Title: pyrC Dihydroorotase, Enterococcus faecalis

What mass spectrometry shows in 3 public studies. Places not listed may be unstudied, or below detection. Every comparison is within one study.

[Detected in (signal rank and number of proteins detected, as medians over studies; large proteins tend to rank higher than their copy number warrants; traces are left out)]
cultured cells | rank 500 of 1700 (2 studies, 440 to 550)
biofilm (Proteus mirabilis with Escherichia coli with Enterococcus faecalis) | rank 980 of 5700 (1 study)
biofilm (Proteus mirabilis with Enterococcus faecalis) | rank 920 of 5000 (1 study)